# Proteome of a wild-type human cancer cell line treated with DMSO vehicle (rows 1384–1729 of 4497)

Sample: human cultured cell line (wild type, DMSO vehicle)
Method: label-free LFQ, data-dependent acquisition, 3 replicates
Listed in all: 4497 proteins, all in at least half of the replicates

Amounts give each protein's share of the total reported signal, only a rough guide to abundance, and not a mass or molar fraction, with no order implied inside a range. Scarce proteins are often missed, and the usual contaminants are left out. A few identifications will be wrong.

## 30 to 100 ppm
4-aminobutyrate aminotransferase, mitochondrial (ABAT)
3-ketoacyl-CoA thiolase, peroxisomal (ACAA1)
Acetyl-CoA carboxylase 1 (ACACA)
Adipose-secreted signaling protein (ADISSP)
Proteasomal ubiquitin receptor ADRM1 (ADRM1)
Adenylosuccinate lyase (ADSL)
Aflatoxin B1 aldehyde reductase member 2 (AKR7A2)
Aldehyde dehydrogenase family 3 member A2 (ALDH3A2)
Rabankyrin-5 (ANKFY1)
AP-1 complex subunit mu-2 (AP1M2)
RNA helicase aquarius (AQR)
Arfaptin-1 (ARFIP1)
ADP-ribosylation factor-like protein 1 (ARL1)
Actin-related protein 2/3 complex subunit 5 (ARPC5)
ATPase family AAA domain-containing protein 2 (ATAD2)
Copper transport protein ATOX1 (ATOX1)
ATP synthase F(1) complex subunit delta, mitochondrial (ATP5F1D)
ATP synthase F(0) complex subunit e, mitochondrial (ATP5ME)
ATP synthase F(0) complex subunit j, mitochondrial (ATP5MJ)
ATP synthase F(0) complex subunit k, mitochondrial (ATP5MK)
V-type proton ATPase subunit E 1 (ATP6V1E1)
Ataxin-10 (ATXN10)
Apoptosis regulator BAX (BAX)
RecQ-like DNA helicase BLM (BLM)
Transcription factor BTF3 homolog 4 (BTF3L4)
Protein BUD31 homolog (BUD31)
CD59 glycoprotein (CD59)
Parafibromin (CDC73)
Ceramide synthase 2 (CERS2)
Probable cytosolic iron-sulfur protein assembly protein CIAO1 (CIAO1)
Citron Rho-interacting kinase (CIT)
Chloride intracellular channel protein 4 (CLIC4)
ATP-dependent Clp protease proteolytic subunit, mitochondrial (CLPP)
2',3'-cyclic-nucleotide 3'-phosphodiesterase (CNP)
Procollagen galactosyltransferase 1 (COLGALT1)
COP9 signalosome complex subunit 5 (COPS5)
Cytochrome c oxidase subunit 7A2, mitochondrial (COX7A2)
Copine-1 (CPNE1)
Cleavage and polyadenylation specificity factor subunit 1 (CPSF1)
Cleavage and polyadenylation specificity factor subunit 7 (CPSF7)
Adapter molecule crk (CRK)
Casein kinase II subunit beta (CSNK2B)
C-terminal-binding protein 2 (CTBP2)
RNA polymerase II subunit A C-terminal domain phosphatase (CTDP1)
Beta-catenin-like protein 1 (CTNNBL1)
Cullin-2 (CUL2)
Dolichyl-diphosphooligosaccharide--protein glycosyltransferase subunit DAD1 (DAD1)
Small ribosomal subunit protein mS29 (DAP3)
Drebrin-like protein (DBNL)
m7GpppX diphosphatase (DCPS)
DCN1-like protein 1 (DCUN1D1)
Probable ATP-dependent RNA helicase DDX20 (DDX20)
Density-regulated protein (DENR)
Derlin-1 (DERL1)
DNA fragmentation factor subunit alpha (DFFA)
Dihydrofolate reductase (DHFR)
ATP-dependent DNA/RNA helicase DHX36 (DHX36)
Exosome complex exonuclease RRP44 (DIS3)
DnaJ homolog subfamily C member 2 (DNAJC2)
DnaJ homolog subfamily C member 8 (DNAJC8)
Deoxyribonuclease-2-alpha (DNASE2)
D-aminoacyl-tRNA deacylase 1 (DTD1)
Cytoplasmic dynein 1 intermediate chain 2 (DYNC1I2)
Eukaryotic translation elongation factor 1 epsilon-1 (EEF1E1)
Ribosomal RNA small subunit methyltransferase NEP1 (EMG1)
Gamma-enolase (ENO2)
Enolase-phosphatase E1 (ENOPH1)
Transcription and mRNA export factor ENY2 (ENY2)
Epoxide hydrolase 1 (EPHX1)
Epithelial splicing regulatory protein 1 (ESRP1)
Exosome complex component RRP4 (EXOSC2)
Exosome complex component RRP40 (EXOSC3)
Exosome complex component RRP42 (EXOSC7)
Junctional adhesion molecule A (F11R)
Oxaloacetate tautomerase FAHD1, mitochondrial (FAHD1)
NADPH:adrenodoxin oxidoreductase, mitochondrial (FDXR)
Mitochondrial fission 1 protein (FIS1)
RNA-binding protein FXR2 (FXR2)
Cyclin-G-associated kinase (GAK)
Galactokinase (GALK1)
H/ACA ribonucleoprotein complex subunit 1 (GAR1)
Transcriptional repressor p66-alpha (GATAD2A)
Golgi-specific brefeldin A-resistance guanine nucleotide exchange factor 1 (GBF1)
Glycine cleavage system H protein, mitochondrial (GCSH)
Gem-associated protein 4 (GEMIN4)
GDP-L-fucose synthase (GFUS)
PDZ domain-containing protein GIPC1 (GIPC1)
Cytokine-like nuclear factor N-PAC (GLYR1)
Guanine nucleotide-binding protein-like 1 (GNL1)
Guanine nucleotide-binding protein-like 3 (GNL3)
N-acetylglucosamine-6-sulfatase (GNS)
Gelsolin (GSN)
Glutathione S-transferase kappa 1 (GSTK1)
General transcription factor IIF subunit 1 (GTF2F1)
General transcription factor 3C polypeptide 4 (GTF3C4)
Glycogenin-1 (GYG1)
Glycogen [starch] synthase, muscle (GYS1)
Hepatoma-derived growth factor-related protein 2 (HDGFL2)
HEAT repeat-containing protein 3 (HEATR3)
Beta-hexosaminidase subunit alpha (HEXA)
Protein HEXIM1 (HEXIM1)
Hepatocyte growth factor-regulated tyrosine kinase substrate (HGS)
Non-histone chromosomal protein HMG-17 (HMGN2)
Heme oxygenase 2 (HMOX2)
Heterogeneous nuclear ribonucleoprotein L-like (HNRNPLL)
4-hydroxyphenylpyruvate dioxygenase-like protein (HPDL)
Putative heat shock protein HSP 90-beta 4 (HSP90AB4P)
Gamma-interferon-inducible lysosomal thiol reductase (IFI30)
Inosine-5'-monophosphate dehydrogenase 1 (IMPDH1)
Inverted formin-2 (INF2)
Inositol-3-phosphate synthase 1 (ISYNA1)
Inositol-tetrakisphosphate 1-kinase (ITPK1)
ER lumen protein-retaining receptor 2 (KDELR2)
Lysine-specific demethylase 3B (KDM3B)
KIF-binding protein (KIFBP)
Kinesin light chain 2 (KLC2)
LINE-1 retrotransposable element ORF1 protein (L1RE1)
L-2-hydroxyglutarate dehydrogenase, mitochondrial (L2HGDH)
Ladinin-1 (LAD1)
Laminin subunit beta-1 (LAMB1)
Lysosome-associated membrane glycoprotein 1 (LAMP1)
Lysosome-associated membrane glycoprotein 2 (LAMP2)
Ragulator complex protein LAMTOR5 (LAMTOR5)
DNA ligase 1 (LIG1)
LIM domain and actin-binding protein 1 (LIMA1)
Lysophosphatidylcholine acyltransferase 1 (LPCAT1)
Leucine-rich repeat-containing protein 40 (LRRC40)
Large subunit GTPase 1 homolog (LSG1)
U6 snRNA-associated Sm-like protein LSm6 (LSM6)
Acyl-protein thioesterase 1 (LYPLA1)
Acyl-protein thioesterase 2 (LYPLA2)
Mitotic spindle assembly checkpoint protein MAD1 (MAD1L1)
Mitogen-activated protein kinase 1 (MAPK1)
MARCKS-related protein (MARCKSL1)
Mitochondrial antiviral-signaling protein (MAVS)
Muscleblind-like protein 1 (MBNL1/MBNL2)
Membrane-bound acylglycerophosphatidylinositol O-acyltransferase MBOAT7 (MBOAT7)
Methylcrotonoyl-CoA carboxylase subunit alpha, mitochondrial (MCCC1)
Mini-chromosome maintenance complex-binding protein (MCMBP)
Malignant T-cell-amplified sequence 1 (MCTS1)
Malectin (MLEC)
MOB kinase activator 1A (MOB1A/MOB1B)
Double-strand break repair protein MRE11 (MRE11)
Large ribosomal subunit protein uL1m (MRPL1)
Large ribosomal subunit protein uL11m (MRPL11)
Large ribosomal subunit protein uL4m (MRPL4)
Large ribosomal subunit protein bL9m (MRPL9)
Small ribosomal subunit protein uS2m (MRPS2)
Small ribosomal subunit protein mS23 (MRPS23)
Small ribosomal subunit protein mS27 (MRPS27)
Protein misato homolog 1 (MSTO1)
ATP synthase F(0) complex subunit a (MT-ATP6)
Cytochrome c oxidase subunit 1 (MT-CO1)
Metallothionein-2 (MT2A/MT1X/MT1G)
c-Myc-binding protein (MYCBP)
Unconventional myosin-Vc (MYO5C)
N-acetyl-D-glucosamine kinase (NAGK)
Nucleosome assembly protein 1-like 4 (NAP1L4)
Gamma-soluble NSF attachment protein (NAPG)
Neural cell adhesion molecule 2 (NCAM2)
Nuclear receptor coactivator 5 (NCOA5)
NADH dehydrogenase [ubiquinone] 1 alpha subcomplex subunit 10, mitochondrial (NDUFA10)
NADH dehydrogenase [ubiquinone] 1 alpha subcomplex subunit 13 (NDUFA13)
NADH dehydrogenase [ubiquinone] 1 alpha subcomplex subunit 5 (NDUFA5)
NADH dehydrogenase [ubiquinone] 1 alpha subcomplex subunit 8 (NDUFA8)
NADH dehydrogenase [ubiquinone] 1 beta subcomplex subunit 10 (NDUFB10)
NADH dehydrogenase [ubiquinone] 1 beta subcomplex subunit 5, mitochondrial (NDUFB5)
Negative elongation factor C/D (NELFCD)
H/ACA ribonucleoprotein complex subunit 2 (NHP2)
MKI67 FHA domain-interacting nucleolar phosphoprotein (NIFK)
Protein NipSnap homolog 3A (NIPSNAP3A)
NF-kappa-B-activating protein (NKAP)
Neurolysin, mitochondrial (NLN)
Nucleolar protein 11 (NOL11)
Nuclear receptor-binding protein (NRBP1)
Nardilysin (NRDC)
5'-nucleotidase domain-containing protein 1 (NT5DC1)
Nuclear pore complex protein Nup107 (NUP107)
Nucleoporin Nup37 (NUP37)
Nuclear pore complex protein Nup88 (NUP88)
Protein O-GlcNAcase (OGA)
Serine/threonine-protein kinase OSR1 (OXSR1)
Polyadenylate-binding protein 4 (PABPC4)
Polyadenylate-binding protein 2 (PABPN1)
Protein kinase C and casein kinase substrate in neurons protein 3 (PACSIN3)
RNA polymerase II-associated factor 1 homolog (PAF1)
Serine/threonine-protein kinase PAK 4 (PAK4)
Lymphokine-activated killer T-cell-originated protein kinase (PBK)
Phosphoenolpyruvate carboxykinase [GTP], mitochondrial (PCK2)
PEST proteolytic signal-containing nuclear protein (PCNP)
Programmed cell death protein 10 (PDCD10)
PDZ and LIM domain protein 7 (PDLIM7)
Pyridoxal-dependent decarboxylase domain-containing protein 1 (PDXDC1)
Pyridoxal kinase (PDXK)
Phosphoglucomutase-1 (PGM1)
Glycerol-3-phosphate phosphatase (PGP)
Phosphatidylinositol-binding clathrin assembly protein (PICALM)
Peptidyl-prolyl cis-trans isomerase NIMA-interacting 1 (PIN1)
Pirin (PIR)
Phosphatidylinositol transfer protein beta isoform (PITPNB)
Phospholipase A-2-activating protein (PLAA)
1-phosphatidylinositol 4,5-bisphosphate phosphodiesterase gamma-1 (PLCG1)
Multifunctional procollagen lysine hydroxylase and glycosyltransferase LH3 (PLOD3)
Plastin-1 (PLS1)
Phosphomannomutase 2 (PMM2)
DNA polymerase delta subunit 2 (POLD2)
Polymerase delta-interacting protein 2 (POLDIP2)
DNA-directed RNA polymerase I subunit RPA1 (POLR1A)
DNA-directed RNA polymerases I and III subunit RPAC1 (POLR1C)
DNA-directed RNA polymerases I, II, and III subunit RPABC1 (POLR2E)
DNA-directed RNA polymerases I, II, and III subunit RPABC3 (POLR2H)
Suppressor of SWI4 1 homolog (PPAN)
Peptidyl-prolyl cis-trans isomerase H (PPIH)
Peptidyl-prolyl cis-trans isomerase-like 1 (PPIL1)
Periplakin (PPL)
Serine/threonine-protein phosphatase PP1-beta catalytic subunit (PPP1CB)
Protein phosphatase 1 regulatory subunit 12A (PPP1R12A)
Protein phosphatase 1 regulatory subunit 14B (PPP1R14B)
Serine/threonine-protein phosphatase 2A catalytic subunit alpha isoform (PPP2CA)
Serine/threonine-protein phosphatase 4 catalytic subunit (PPP4C)
5'-AMP-activated protein kinase subunit gamma-1 (PRKAG1)
Protein kinase C delta type (PRKCD)
Phosphoribosyl pyrophosphate synthase-associated protein 2 (PRPSAP2)
Protein PRRC1 (PRRC1)
26S proteasome non-ATPase regulatory subunit 10 (PSMD10)
Proteasome assembly chaperone 1 (PSMG1)
Polypyrimidine tract-binding protein 3 (PTBP3)
Tyrosine-protein phosphatase non-receptor type 11 (PTPN11)
Pumilio homolog 3 (PUM3)
Transcriptional activator protein Pur-alpha (PURA)
Pseudouridylate synthase 1 homolog (PUS1)
Periodic tryptophan protein 1 homolog (PWP1)
Periodic tryptophan protein 2 homolog (PWP2)
Partner of Y14 and mago (PYM1)
Ras-related protein Rab-18 (RAB18)
Ras-related protein Rab-21 (RAB21)
Ras-related protein Rab-35 (RAB35)
Double-strand-break repair protein rad21 homolog (RAD21)
Ras-related protein Ral-A (RALA)
Ras-related protein Rap-1b (RAP1B)
RNA-binding protein 15 (RBM15)
RNA-binding protein 28 (RBM28)
Replication factor C subunit 2 (RFC2)
Replication factor C subunit 5 (RFC5)
Regulator of microtubule dynamics protein 1 (RMDN1)
E3 ubiquitin-protein ligase RNF114 (RNF114)
RNA polymerase II-associated protein 3 (RPAP3)
Ribosomal protein eL22-like (RPL22L1)
Ribonuclease P protein subunit p30 (RPP30)
Regulation of nuclear pre-mRNA domain-containing protein 1B (RPRD1B)
Regulation of nuclear pre-mRNA domain-containing protein 2 (RPRD2)
U3 small nucleolar RNA-interacting protein 2 (RRP9)
Ribosome biogenesis regulatory protein homolog (RRS1)
Replication termination factor 2 (RTF2)
Reticulon-1 (RTN1)
Reticulon-3 (RTN3)
Protein S100-A16 (S100A16)
Protein S100-A6 (S100A6)
Sorting and assembly machinery component 50 homolog (SAMM50)
Sterol carrier protein 2 (SCP2)
Protein scribble homolog (SCRIB)
Secernin-1 (SCRN1)
N-terminal kinase-like protein (SCYL1)
Signal peptidase complex catalytic subunit SEC11A (SEC11A)
Protein transport protein Sec16A (SEC16A)
Protein transport protein Sec61 subunit beta (SEC61B)
Splicing factor 3B subunit 4 (SF3B4)
Splicing factor 3B subunit 5 (SF3B5)
Splicing factor 3B subunit 6 (SF3B6)
Small glutamine-rich tetratricopeptide repeat-containing protein alpha (SGTA)
Superkiller complex protein 8 (SKIC8)
Solute carrier family 2, facilitated glucose transporter member 1 (SLC2A1)
Choline transporter-like protein 2 (SLC44A2)
Structural maintenance of chromosomes flexible hinge domain-containing protein 1 (SMCHD1)
U1 small nuclear ribonucleoprotein C (SNRPC)
Sorting nexin-1 (SNX1)
Sorting nexin-3 (SNX3)
Sorting nexin-6 (SNX6)
Superoxide dismutase [Mn], mitochondrial (SOD2)
Signal peptidase complex subunit 1 (SPCS1)
Serine palmitoyltransferase 1 (SPTLC1)
Sequestosome-1 (SQSTM1)
Signal recognition particle 19 kDa protein (SRP19)
SRSF protein kinase 1 (SRPK1)
SRSF protein kinase 2 (SRPK2)
Signal recognition particle receptor subunit alpha (SRPRA)
Serine/arginine-rich splicing factor 5 (SRSF5)
Translocon-associated protein subunit alpha (SSR1)
Cohesin subunit SA-2 (STAG2)
STAM-binding protein (STAMBP)
Spermatid perinuclear RNA-binding protein (STRBP)
Succinate--CoA ligase [ADP-forming] subunit beta, mitochondrial (SUCLA2)
Sulfotransferase 2B1 (SULT2B1)
Transcription elongation factor SPT6 (SUPT6H)
Synapse-associated protein 1 (SYAP1)
Threonine--tRNA ligase, mitochondrial (TARS2)
Deoxyribonuclease TATDN1 (TATDN1)
Tax1-binding protein 3 (TAX1BP3)
TBC1 domain family member 9B (TBC1D9B)
F-box-like/WD repeat-containing protein TBL1XR1 (TBL1XR1)
Transducin beta-like protein 2 (TBL2)
Transcription elongation factor A protein 1 (TCEA1)
Testis-expressed protein 10 (TEX10)
Transcription factor A, mitochondrial (TFAM)
THO complex subunit 1 (THOC1)
Thymidine kinase, cytosolic (TK1)
Transmembrane 9 superfamily member 4 (TM9SF4)
Transmembrane emp24 domain-containing protein 7 (TMED7)
Transmembrane protein 43 (TMEM43)
Transportin-3 (TNPO3)
Mitochondrial import receptor subunit TOM22 homolog (TOMM22)
Tumor protein D53 (TPD52L1)
Targeting protein for Xklp2 (TPX2)
Pachytene checkpoint protein 2 homolog (TRIP13)
CCA tRNA nucleotidyltransferase 1, mitochondrial (TRNT1)
Translin-associated protein X (TSNAX)
Testis-specific Y-encoded-like protein 5 (TSPYL5)
Tetratricopeptide repeat protein 1 (TTC1)
Thioredoxin domain-containing protein 12 (TXNDC12)
Ubiquitin-conjugating enzyme E2 C (UBE2C)
Ubiquitin-conjugating enzyme E2 D3 (UBE2D3/UBE2D2/UBE2D4)
Ubiquitin-conjugating enzyme E2 Z (UBE2Z)
Ubiquitin conjugation factor E4 A (UBE4A)
Ubiquilin-4 (UBQLN4)
E3 ubiquitin-protein ligase UBR5 (UBR5)
UBX domain-containing protein 1 (UBXN1)
Cytochrome b-c1 complex subunit 9 (UQCR10)
Cytochrome b-c1 complex subunit 8 (UQCRQ)
Ubiquitin carboxyl-terminal hydrolase 15 (USP15)
Ubiquitin carboxyl-terminal hydrolase 39 (USP39)
Small subunit processome component 20 homolog (UTP20)
Vasodilator-stimulated phosphoprotein (VASP)
Vacuolar protein sorting-associated protein 45 (VPS45)
Vacuolar protein sorting-associated protein 4A (VPS4A)
WD repeat-containing protein 11 (WDR11)
WD repeat-containing protein 18 (WDR18)
WD repeat-containing protein 3 (WDR3)
WD repeat-containing protein 36 (WDR36)
WD repeat-containing protein 82 (WDR82)
DNA repair protein XRCC1 (XRCC1)
Y-box-binding protein 3 (YBX3)
Synaptobrevin homolog YKT6 (YKT6)
Zinc finger CCCH domain-containing protein 14 (ZC3H14)
Zinc finger CCCH domain-containing protein 18 (ZC3H18)
Zinc finger CCCH-type antiviral protein 1 (ZC3HAV1)
BUB3-interacting and GLEBS motif-containing protein ZNF207 (ZNF207)